# Gallus gallus IMPA2 Inositol-1-monophosphatase

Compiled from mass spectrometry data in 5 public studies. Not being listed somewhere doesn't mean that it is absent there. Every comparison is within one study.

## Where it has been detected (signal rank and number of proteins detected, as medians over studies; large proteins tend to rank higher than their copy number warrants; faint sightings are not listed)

* chondrogenic micromass culture	#2500 of 5900 (1 study)
* DT40 cells	#3100 of 6100 (1 study)
* brain	#4000 of 6300 (1 study)
* bursa of Fabricius (Gallus gallus with Reticuloendotheliosis virus)	#3800 of 5600 (1 study)

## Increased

* day 15 vs day 1 of chondrogenic culture [chondrogenic micromass cultures from chicken embryonic limb bud chondroprogenitor cells]: 5.5-fold (n=3)
* day 6 vs day 1 of chondrogenic culture [chondrogenic micromass cultures from chicken embryonic limb bud chondroprogenitor cells]: 4.3-fold (n=3)

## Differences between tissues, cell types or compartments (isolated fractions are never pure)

* migrasomes (collagen) vs cell body [Gallus gallus embryo cells]: 1.9-fold lower (n=3)
* migrasomes (trypsin) vs cell body [Gallus gallus embryo cells]: 2.2-fold lower (n=2)